Chlorocebus sabaeus THUMPD1, THUMP domain containing 1 [A0A0D9R5I5]

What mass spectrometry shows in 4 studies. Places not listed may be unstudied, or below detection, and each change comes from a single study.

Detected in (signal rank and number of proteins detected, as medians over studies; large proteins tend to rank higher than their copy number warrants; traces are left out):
• Vero E6 cells (Chlorocebus sabaeus with Severe acute respiratory syndrome coronavirus 2); rank 1300 of 4400 (3 studies, 1100 to 1400)
• Vero E6 cells; rank 1700 of 5100 (2 studies, 1500 to 1800)
• COS-7 cells; rank 2400 of 7900 (1 study)